ELAV-like protein 4 (elavl4) in Danio rerio

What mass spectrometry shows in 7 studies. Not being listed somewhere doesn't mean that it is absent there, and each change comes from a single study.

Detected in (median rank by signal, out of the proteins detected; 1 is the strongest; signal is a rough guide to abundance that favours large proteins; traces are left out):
  retina: no. 180 of 1300 (1 study)
  brain: no. 170 of 800 (1 study)
  larva: no. 420 of 3700 (2 studies, 280 to 560)
  embryo: no. 480 of 4600 (2 studies, 280 to 670)
  larval trunk: no. 710 of 5700 (1 study)